**At4g22470 protease inhibitor/seed storage/lipid transfer protein (LTP) family protein, Arabidopsis thaliana**

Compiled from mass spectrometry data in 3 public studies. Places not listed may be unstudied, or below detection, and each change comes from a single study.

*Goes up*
- cold acclimation vs non-acclimated [apoplastic cell wall-associated proteins extracted with CaCl2 from rosettes of Arabidopsis thaliana accession Col-0]: 2.7x (n=4)
- gun1-101 clpc1 double mutant (20 days) vs wild type (11 days) [seedlings of Arabidopsis thaliana Col-0]: quantified only in gun1 clpc1 double (n=3)
- carbon starvation vs control with carbon [Arabidopsis thaliana Col-0 plants]: 4.4x (n=4)
- carbon starvation vs control with carbon, in atg5 knockout [Arabidopsis thaliana plants]: 5.3x (n=4)